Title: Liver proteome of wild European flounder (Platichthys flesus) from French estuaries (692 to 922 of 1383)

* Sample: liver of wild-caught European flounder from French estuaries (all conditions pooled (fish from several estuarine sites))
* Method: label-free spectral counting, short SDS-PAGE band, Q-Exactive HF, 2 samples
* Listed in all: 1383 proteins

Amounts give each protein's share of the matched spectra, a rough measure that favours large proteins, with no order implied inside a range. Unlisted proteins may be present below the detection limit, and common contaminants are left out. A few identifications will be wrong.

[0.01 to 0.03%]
{"Id": "NP_037585.1", "Description": "cytochrome c oxidase subunit II (mitochondrion)"}
{"Id": "XP_019933655.1", "Description": "protein NipSnap homolog 3B-like, partial"}
{"Id": "XP_019933725.1", "Description": "elongation factor 1-beta-like"}
{"Id": "XP_019933798.1", "Description": "arginase-1-like, partial"}
{"Id": "XP_019933853.1", "Description": "ATP-binding cassette sub-family E member 1-like, partial"}
{"Id": "XP_019933904.1", "Description": "importin subunit beta-1-like, partial"}
{"Id": "XP_019933908.1", "Description": "pyruvate dehydrogenase E1 component subunit beta, mitochondrial-like, partial"}
{"Id": "XP_019933951.1", "Description": "3-mercaptopyruvate sulfurtransferase-like"}
{"Id": "XP_019934131.1", "Description": "unconventional myosin-Id"}
{"Id": "XP_019934223.1", "Description": "sorting and assembly machinery component 50 homolog A isoform X1"}
{"Id": "XP_019934383.1", "Description": "LOW QUALITY PROTEIN: 3-oxo-5-beta-steroid 4-dehydrogenase-like"}
{"Id": "XP_019934414.1", "Description": "26S proteasome non-ATPase regulatory subunit 7"}
{"Id": "XP_019934545.1", "Description": "dnaJ homolog subfamily A member 2-like"}
{"Id": "XP_019934591.1", "Description": "guanine nucleotide-binding protein G(i) subunit alpha-1"}
{"Id": "XP_019934608.1", "Description": "very long-chain acyl-CoA synthetase-like"}
{"Id": "XP_019934702.1", "Description": "carboxypeptidase A1"}
{"Id": "XP_019934773.1", "Description": "nucleobindin-2 isoform X1"}
{"Id": "XP_019934837.1", "Description": "sulfide:quinone oxidoreductase, mitochondrial"}
{"Id": "XP_019934838.1", "Description": "isocitrate dehydrogenase"}
{"Id": "XP_019934855.1", "Description": "malate synthase, glyoxysomal-like"}
{"Id": "XP_019934907.1", "Description": "mannose-6-phosphate isomerase"}
{"Id": "XP_019934924.1", "Description": "talin-2 isoform X1"}
{"Id": "XP_019934983.1", "Description": "apoptosis inhibitor 5 isoform X1"}
{"Id": "XP_019935195.1", "Description": "5-formyltetrahydrofolate cyclo-ligase"}
{"Id": "XP_019935350.1", "Description": "26S proteasome non-ATPase regulatory subunit 14"}
{"Id": "XP_019935636.1", "Description": "uncharacterized protein F13E9.13, mitochondrial-like"}
{"Id": "XP_019935768.1", "Description": "high choriolytic enzyme 1-like"}
{"Id": "XP_019935791.1", "Description": "cytochrome P450 1A1"}
{"Id": "XP_019935881.1", "Description": "glycine amidinotransferase, mitochondrial"}
{"Id": "XP_019936277.1", "Description": "vesicle-trafficking protein SEC22b-B"}
{"Id": "XP_019936426.1", "Description": "tropomyosin alpha-4 chain isoform X3"}
{"Id": "XP_019936459.1", "Description": "nicalin isoform X1"}
{"Id": "XP_019936528.1", "Description": "plasminogen activator inhibitor 1 RNA-binding protein isoform X1"}
{"Id": "XP_019936787.1", "Description": "mitochondrial import receptor subunit TOM70"}
{"Id": "XP_019936997.1", "Description": "oxygen-dependent coproporphyrinogen-III oxidase, mitochondrial"}
{"Id": "XP_019937058.1", "Description": "proteasome subunit beta type-7"}
{"Id": "XP_019937099.1", "Description": "60S ribosomal protein L37"}
{"Id": "XP_019937290.1", "Description": "argininosuccinate synthase"}
{"Id": "XP_019937595.1", "Description": "ras-related protein Rab-14"}
{"Id": "XP_019937717.1", "Description": "protein transport protein Sec31A isoform X1"}
{"Id": "XP_019938003.1", "Description": "septin-6 isoform X1"}
{"Id": "XP_019938056.1", "Description": "calcium/calmodulin-dependent protein kinase type II subunit beta isoform X1"}
{"Id": "XP_019938090.1", "Description": "peptidyl-prolyl cis-trans isomerase-like"}
{"Id": "XP_019938209.1", "Description": "mitotic checkpoint protein BUB3 isoform X1"}
{"Id": "XP_019938480.1", "Description": "RPE-retinal G protein-coupled receptor-like"}
{"Id": "XP_019938806.1", "Description": "BRCA2 and CDKN1A-interacting protein"}
{"Id": "XP_019939174.1", "Description": "cytochrome b-c1 complex subunit 2, mitochondrial isoform X1"}
{"Id": "XP_019939213.1", "Description": "glutathione S-transferase theta-3-like"}
{"Id": "XP_019939230.1", "Description": "phosphomannomutase 2 isoform X1"}
{"Id": "XP_019939283.1", "Description": "tumor suppressor candidate 3"}
{"Id": "XP_019939379.1", "Description": "ras GTPase-activating protein-binding protein 1"}
{"Id": "XP_019939635.1", "Description": "far upstream element-binding protein 2-like"}
{"Id": "XP_019939644.1", "Description": "ATP-binding cassette sub-family A member 1 isoform X1"}
{"Id": "XP_019939654.1", "Description": "N-alpha-acetyltransferase 15, NatA auxiliary subunit"}
{"Id": "XP_019939767.1", "Description": "structural maintenance of chromosomes protein 3"}
{"Id": "XP_019939847.1", "Description": "catenin delta-1-like isoform X1"}
{"Id": "XP_019939959.1", "Description": "pyrroline-5-carboxylate reductase 1, mitochondrial-like"}
{"Id": "XP_019940088.1", "Description": "heterogeneous nuclear ribonucleoprotein A0-like"}
{"Id": "XP_019940252.1", "Description": "ribokinase"}
{"Id": "XP_019940642.1", "Description": "FAS-associated factor 2"}
{"Id": "XP_019940771.1", "Description": "isovaleryl-CoA dehydrogenase, mitochondrial"}
{"Id": "XP_019941018.1", "Description": "15-hydroxyprostaglandin dehydrogenase"}
{"Id": "XP_019941218.1", "Description": "pre-mRNA-processing factor 19"}
{"Id": "XP_019941222.1", "Description": "rabankyrin-5 isoform X1"}
{"Id": "XP_019941294.1", "Description": "acetyl-CoA carboxylase 1 isoform X1"}
{"Id": "XP_019941326.1", "Description": "pyruvate dehydrogenase E1 component subunit alpha, mitochondrial-like"}
{"Id": "XP_019941387.1", "Description": "stress-induced-phosphoprotein 1"}
{"Id": "XP_019941572.1", "Description": "vacuolar protein sorting-associated protein 26B-like"}
{"Id": "XP_019941581.1", "Description": "GTP-binding protein SAR1b"}
{"Id": "XP_019941850.1", "Description": "26S proteasome non-ATPase regulatory subunit 6"}
{"Id": "XP_019942298.1", "Description": "ras-related protein rab7"}
{"Id": "XP_019942358.1", "Description": "actin-related protein 2/3 complex subunit 4"}
{"Id": "XP_019942360.1", "Description": "AMP deaminase 2-like isoform X1"}
{"Id": "XP_019942426.1", "Description": "thioredoxin reductase 1, cytoplasmic-like"}
{"Id": "XP_019942440.1", "Description": "WD repeat-containing protein 1"}
{"Id": "XP_019942595.1", "Description": "adenosylhomocysteinase 2-like"}
{"Id": "XP_019942931.1", "Description": "ubiquitin-like modifier-activating enzyme 5"}
{"Id": "XP_019943126.1", "Description": "carboxymethylenebutenolidase homolog"}
{"Id": "XP_019943291.1", "Description": "glycine--tRNA ligase-like"}
{"Id": "XP_019943421.1", "Description": "mitochondrial enolase superfamily member 1"}
{"Id": "XP_019943696.1", "Description": "flavin reductase (NADPH)"}
{"Id": "XP_019943845.1", "Description": "heterogeneous nuclear ribonucleoprotein U-like protein 1"}
{"Id": "XP_019943855.1", "Description": "platelet-activating factor acetylhydrolase IB subunit alpha"}
{"Id": "XP_019943903.1", "Description": "signal recognition particle receptor subunit beta"}
{"Id": "XP_019943924.1", "Description": "26S proteasome non-ATPase regulatory subunit 8"}
{"Id": "XP_019944470.1", "Description": "chymotrypsin-like elastase family member 2A"}
{"Id": "XP_019944730.1", "Description": "inosine-5'-monophosphate dehydrogenase 2 isoform X1"}
{"Id": "XP_019944910.1", "Description": "vesicle-associated membrane protein-associated protein B/C-like isoform X1"}
{"Id": "XP_019945027.1", "Description": "selenide, water dikinase 1-like"}
{"Id": "XP_019945053.1", "Description": "glutathione synthetase"}
{"Id": "XP_019945087.1", "Description": "UTP--glucose-1-phosphate uridylyltransferase"}
{"Id": "XP_019945135.1", "Description": "ribulose-phosphate 3-epimerase"}
{"Id": "XP_019945643.1", "Description": "collagen alpha-2(VI) chain-like isoform X1"}
{"Id": "XP_019945717.1", "Description": "secernin-3"}
{"Id": "XP_019945735.1", "Description": "mannose-1-phosphate guanyltransferase alpha isoform X1"}
{"Id": "XP_019945938.1", "Description": "asparagine synthetase [glutamine-hydrolyzing] isoform X2"}
{"Id": "XP_019946400.1", "Description": "CTP synthase 1"}
{"Id": "XP_019946912.1", "Description": "carboxypeptidase Q"}
{"Id": "XP_019947301.1", "Description": "heterogeneous nuclear ribonucleoprotein U"}
{"Id": "XP_019947391.1", "Description": "heat shock protein HSP 90-alpha 1"}
{"Id": "XP_019947400.1", "Description": "pre-mRNA-processing factor 39 isoform X1"}
{"Id": "XP_019947463.1", "Description": "protein sel-1 homolog 1"}
{"Id": "XP_019947507.1", "Description": "E3 UFM1-protein ligase 1"}
{"Id": "XP_019947551.1", "Description": "phosphoacetylglucosamine mutase"}
{"Id": "XP_019947874.1", "Description": "ubiquitin-conjugating enzyme E2 N"}
{"Id": "XP_019947913.1", "Description": "protein kinase C and casein kinase substrate in neurons protein 2 isoform X1"}
{"Id": "XP_019947991.1", "Description": "plasma membrane calcium-transporting ATPase 1 isoform X1"}
{"Id": "XP_019948088.1", "Description": "FAD synthase"}
{"Id": "XP_019948417.1", "Description": "trypsin-1"}
{"Id": "XP_019948684.1", "Description": "isochorismatase domain-containing protein 2"}
{"Id": "XP_019948818.1", "Description": "probable ATP-dependent RNA helicase DDX6"}
{"Id": "XP_019948861.1", "Description": "26S proteasome non-ATPase regulatory subunit 4-like"}
{"Id": "XP_019949217.1", "Description": "pterin-4-alpha-carbinolamine dehydratase"}
{"Id": "XP_019949618.1", "Description": "annexin A1"}
{"Id": "XP_019949966.1", "Description": "eukaryotic translation initiation factor 3 subunit G"}
{"Id": "XP_019950470.1", "Description": "von Willebrand factor A domain-containing protein 5A-like"}
{"Id": "XP_019950486.1", "Description": "glucuronokinase 1-like"}
{"Id": "XP_019950628.1", "Description": "coatomer subunit beta'"}
{"Id": "XP_019951068.1", "Description": "perilipin-2"}
{"Id": "XP_019951132.1", "Description": "dehydrogenase/reductase SDR family member 4-like"}
{"Id": "XP_019951644.1", "Description": "14-3-3 protein beta/alpha-1-like"}
{"Id": "XP_019951704.1", "Description": "acyl-CoA desaturase-like"}
{"Id": "XP_019951877.1", "Description": "LOW QUALITY PROTEIN: acylamino-acid-releasing enzyme-like"}
{"Id": "XP_019952070.1", "Description": "protein deglycase DJ-1"}
{"Id": "XP_019952350.1", "Description": "zinc finger CCCH domain-containing protein 15"}
{"Id": "XP_019952355.1", "Description": "ras-related protein Rap-1A-like"}
{"Id": "XP_019952481.1", "Description": "elastase-1-like"}
{"Id": "XP_019952609.1", "Description": "cell adhesion molecule 1-like"}
{"Id": "XP_019952735.1", "Description": "septin-8-A"}
{"Id": "XP_019953101.1", "Description": "apolipoprotein B-100-like"}
{"Id": "XP_019953208.1", "Description": "serine/arginine-rich splicing factor 5"}
{"Id": "XP_019953221.1", "Description": "3'(2'),5'-bisphosphate nucleotidase 1"}
{"Id": "XP_019953795.1", "Description": "mitochondrial 2-oxodicarboxylate carrier isoform X1"}
{"Id": "XP_019954079.1", "Description": "N(G),N(G)-dimethylarginine dimethylaminohydrolase 1 isoform X1"}
{"Id": "XP_019954302.1", "Description": "AP-1 complex subunit gamma-1 isoform X1"}
{"Id": "XP_019954417.1", "Description": "phenazine biosynthesis-like domain-containing protein"}
{"Id": "XP_019954821.1", "Description": "UDP-glucuronosyltransferase 2A2-like"}
{"Id": "XP_019954919.1", "Description": "acetoacetyl-CoA synthetase"}
{"Id": "XP_019954962.1", "Description": "proteasome subunit alpha type-4"}
{"Id": "XP_019955007.1", "Description": "40S ribosomal protein S17-like"}
{"Id": "XP_019955159.1", "Description": "uroporphyrinogen decarboxylase"}
{"Id": "XP_019955179.1", "Description": "collagen alpha-3(VI) chain"}
{"Id": "XP_019955182.1", "Description": "actin-related protein 3-like"}
{"Id": "XP_019955196.1", "Description": "formimidoyltransferase-cyclodeaminase-like"}
{"Id": "XP_019955614.1", "Description": "NADH dehydrogenase [ubiquinone] iron-sulfur protein 2, mitochondrial"}
{"Id": "XP_019955692.1", "Description": "calcium/calmodulin-dependent protein kinase type II delta chain isoform X15"}
{"Id": "XP_019956254.1", "Description": "acetyl-coenzyme A synthetase, cytoplasmic"}
{"Id": "XP_019956419.1", "Description": "acyl-CoA dehydrogenase family member 11-like"}
{"Id": "XP_019956462.1", "Description": "coronin-1C"}
{"Id": "XP_019956582.1", "Description": "S-adenosylmethionine synthase isoform X1"}
{"Id": "XP_019956785.1", "Description": "acidic leucine-rich nuclear phosphoprotein 32 family member B isoform X1"}
{"Id": "XP_019956800.1", "Description": "caspase-6"}
{"Id": "XP_019956957.1", "Description": "phosphoglucomutase-2"}
{"Id": "XP_019956995.1", "Description": "aminoacylase-1"}
{"Id": "XP_019957243.1", "Description": "uncharacterized protein LOC109638618"}
{"Id": "XP_019957405.1", "Description": "hydroxyacylglutathione hydrolase, mitochondrial"}
{"Id": "XP_019957406.1", "Description": "acylpyruvase FAHD1, mitochondrial"}
{"Id": "XP_019957748.1", "Description": "nucleosome assembly protein 1-like 4 isoform X1"}
{"Id": "XP_019957761.1", "Description": "traB domain-containing protein isoform X1"}
{"Id": "XP_019957817.1", "Description": "basic leucine zipper and W2 domain-containing protein 1-A isoform X1"}
{"Id": "XP_019958402.1", "Description": "aminoacyl tRNA synthase complex-interacting multifunctional protein 2 isoform X1"}
{"Id": "XP_019958491.1", "Description": "reticulocalbin-3 isoform X1"}
{"Id": "XP_019958561.1", "Description": "mitogen-activated protein kinase 1-like"}
{"Id": "XP_019958638.1", "Description": "septin-2B isoform X1"}
{"Id": "XP_019958691.1", "Description": "oxysterol-binding protein 1-like isoform X1"}
{"Id": "XP_019958779.1", "Description": "carbonic anhydrase 1"}
{"Id": "XP_019959156.1", "Description": "NADH dehydrogenase [ubiquinone] 1 alpha subcomplex subunit 9, mitochondrial isoform X1"}
{"Id": "XP_019959386.1", "Description": "dihydropteridine reductase"}
{"Id": "XP_019959418.1", "Description": "serotransferrin"}
{"Id": "XP_019959736.1", "Description": "protein SEC13 homolog"}
{"Id": "XP_019960096.1", "Description": "palmitoyl-protein thioesterase 1"}
{"Id": "XP_019960483.1", "Description": "kynurenine formamidase"}
{"Id": "XP_019960716.1", "Description": "splicing factor 3B subunit 1 isoform X1"}
{"Id": "XP_019960737.1", "Description": "ATP-dependent RNA helicase DDX3X-like isoform X1"}
{"Id": "XP_019960910.1", "Description": "thioredoxin-like protein 1"}
{"Id": "XP_019961104.1", "Description": "pancreatic alpha-amylase-like isoform X1"}
{"Id": "XP_019961369.1", "Description": "60S ribosomal protein L38"}
{"Id": "XP_019961379.1", "Description": "collagen alpha-1(I) chain-like"}
{"Id": "XP_019961405.1", "Description": "10 kDa heat shock protein, mitochondrial"}
{"Id": "XP_019961695.1", "Description": "constitutive coactivator of PPAR-gamma-like protein 2"}
{"Id": "XP_019961960.1", "Description": "mitochondrial 2-oxoglutarate/malate carrier protein"}
{"Id": "XP_019962035.1", "Description": "fibrinogen gamma chain"}
{"Id": "XP_019962064.1", "Description": "thromboxane-A synthase"}
{"Id": "XP_019962233.1", "Description": "la-related protein 1B-like isoform X1"}
{"Id": "XP_019962326.1", "Description": "lysosomal alpha-glucosidase-like isoform X1"}
{"Id": "XP_019962537.1", "Description": "hydroxysteroid dehydrogenase-like protein 2"}
{"Id": "XP_019962557.1", "Description": "macrophage migration inhibitory factor"}
{"Id": "XP_019962571.1", "Description": "methylmalonyl-CoA mutase, mitochondrial"}
{"Id": "XP_019962793.1", "Description": "N-fatty-acyl-amino acid synthase/hydrolase PM20D1"}
{"Id": "XP_019962859.1", "Description": "phosphoglycerate mutase 1"}
{"Id": "XP_019962906.1", "Description": "peroxisomal acyl-coenzyme A oxidase 3"}
{"Id": "XP_019962970.1", "Description": "tubulin alpha-1A chain-like"}
{"Id": "XP_019963294.1", "Description": "regucalcin"}
{"Id": "XP_019963651.1", "Description": "signal recognition particle 54 kDa protein"}
{"Id": "XP_019963726.1", "Description": "26S proteasome non-ATPase regulatory subunit 11B"}
{"Id": "XP_019963791.1", "Description": "probable allantoicase"}
{"Id": "XP_019963864.1", "Description": "major vault protein-like"}
{"Id": "XP_019964548.1", "Description": "alpha-actinin-1 isoform X1"}
{"Id": "XP_019964624.1", "Description": "ras-related protein Rab-10"}
{"Id": "XP_019964738.1", "Description": "aldehyde dehydrogenase family 9 member A1-B-like"}
{"Id": "XP_019964785.1", "Description": "transmembrane protein 214"}
{"Id": "XP_019965163.1", "Description": "L-amino-acid oxidase-like"}
{"Id": "XP_019965393.1", "Description": "inter-alpha-trypsin inhibitor heavy chain H2-like"}
{"Id": "XP_019965422.1", "Description": "uncharacterized protein LOC109644468, partial"}
{"Id": "XP_019965773.1", "Description": "elongation factor 2"}
{"Id": "XP_019965808.1", "Description": "succinate-semialdehyde dehydrogenase, mitochondrial"}
{"Id": "XP_019965938.1", "Description": "delta(3,5)-Delta(2,4)-dienoyl-CoA isomerase, mitochondrial, partial"}
{"Id": "XP_019965939.1", "Description": "heterogeneous nuclear ribonucleoprotein L-like"}
{"Id": "XP_019966334.1", "Description": "40S ribosomal protein S28"}
{"Id": "XP_019966685.1", "Description": "trifunctional purine biosynthetic protein adenosine-3-like, partial"}
{"Id": "XP_019966693.1", "Description": "gelsolin-like isoform X2"}
{"Id": "XP_019966698.1", "Description": "proteasome subunit alpha type-3"}
{"Id": "XP_019966699.1", "Description": "sorting nexin-6"}
{"Id": "XP_019966731.1", "Description": "heterogeneous nuclear ribonucleoprotein Q"}
{"Id": "XP_019967261.1", "Description": "proteasome subunit beta type-4"}
{"Id": "XP_019967430.1", "Description": "EH domain-containing protein 4-like, partial"}
{"Id": "XP_019967526.1", "Description": "3-hydroxyacyl-CoA dehydrogenase type-2"}
{"Id": "XP_019967560.1", "Description": "adenylosuccinate lyase"}
{"Id": "XP_019967615.1", "Description": "trifunctional purine biosynthetic protein adenosine-3"}
{"Id": "XP_019967878.1", "Description": "spectrin beta chain, non-erythrocytic 1-like, partial"}
{"Id": "XP_019967969.1", "Description": "2-oxoglutarate dehydrogenase, mitochondrial-like"}
{"Id": "XP_019968100.1", "Description": "ES1 protein homolog, mitochondrial-like"}
{"Id": "XP_019968230.1", "Description": "UV excision repair protein RAD23 homolog A-like"}
{"Id": "XP_019968743.1", "Description": "eukaryotic translation initiation factor 2A"}
{"Id": "XP_019968827.1", "Description": "40S ribosomal protein S21"}
{"Id": "XP_019969097.1", "Description": "talin-1-like, partial"}
{"Id": "XP_019969189.1", "Description": "lipoamide acyltransferase component of branched-chain alpha-keto acid dehydrogenase complex, mitochondrial, partial"}
{"Id": "XP_019969389.1", "Description": "polypyrimidine tract-binding protein 1-like, partial"}
{"Id": "XP_019969406.1", "Description": "xylulose kinase-like"}
{"Id": "XP_019969465.1", "Description": "lanosterol 14-alpha demethylase, partial"}
{"Id": "XP_019969505.1", "Description": "putative helicase mov-10-B.1, partial"}